## TG 12:0_12:0_16:0

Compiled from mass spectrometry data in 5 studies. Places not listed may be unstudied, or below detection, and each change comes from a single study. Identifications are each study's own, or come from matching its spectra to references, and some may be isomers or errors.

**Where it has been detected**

17CM98 cells (Canis lupus familiaris); 1 study
Abram cells (Canis lupus familiaris); 1 study
Angus cells (Canis lupus familiaris); 1 study
Bliley cells (Canis lupus familiaris); 1 study
C2 cells (Canis lupus familiaris); 1 study
CML10C2 cells (Canis lupus familiaris); 1 study
CML6M cells (Canis lupus familiaris); 1 study
CMT12 cells (Canis lupus familiaris); 1 study
CMT27 cells (Canis lupus familiaris); 1 study
Cindy-HSA cells (Canis lupus familiaris); 1 study
D17 cells (Canis lupus familiaris); 1 study
DH82 cells (Canis lupus familiaris); 1 study
Den-HSA cells (Canis lupus familiaris); 1 study
Gracie cells (Canis lupus familiaris); 1 study
HMPOS cells (Canis lupus familiaris); 1 study
Jones cells (Canis lupus familiaris); 1 study
Kinsey cells (Canis lupus familiaris); 1 study
McKinley cells (Canis lupus familiaris); 1 study
Moresco cells (Canis lupus familiaris); 1 study
Nike cells (Canis lupus familiaris); 1 study
OS24 cells (Canis lupus familiaris); 1 study
OSA8 cells (Canis lupus familiaris); 1 study
PARKS cells (Canis lupus familiaris); 1 study
SB cells (Canis lupus familiaris); 1 study
STSA-1 cells (Canis lupus familiaris); 1 study
Tyler1 cells (Canis lupus familiaris); 1 study
Tyler2 cells (Canis lupus familiaris); 1 study
Yamane cells (Canis lupus familiaris); 1 study
blood plasma (Homo sapiens); 1 study
ear skin (Mus musculus); 1 study
CD8+ T cells (Mus musculus); 1 study

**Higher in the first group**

low vs high oleic acid diet, both with vehicle [blood plasma of B16F10 melanoma-bearing C57BL/6 mice]: 190-fold (n=6)
phosphoethanolamine (1 day) vs control medium [activated OT-I CD8+ T cells from mice expanded in culture]: 3-fold (n=5)
phosphoethanolamine (3 days) vs control medium [activated OT-I CD8+ T cells from mice expanded in culture]: 3.8-fold (n=5)
phosphoethanolamine (5 days) vs control medium [activated OT-I CD8+ T cells from mice expanded in culture]: 2.1-fold (n=5)